LOC100193804 (40S ribosomal protein S12), Zea mays

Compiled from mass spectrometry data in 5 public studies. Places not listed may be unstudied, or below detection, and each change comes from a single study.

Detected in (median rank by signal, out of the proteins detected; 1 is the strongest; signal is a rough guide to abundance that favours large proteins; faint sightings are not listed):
- root (Zea mays with Herbaspirillum seropedicae) [#93 of 1000 (1 study)]
- root [#290 of 1600 (2 studies, 160 to 420)]
- leaf [#440 of 1500 (3 studies, 130 to 650)]

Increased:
- leaves of popcorn maize seedlings of the osmotic-tolerant inbred line 1824-2; PEG osmotic stress vs control in tolerant line: 1.7-fold (n=3)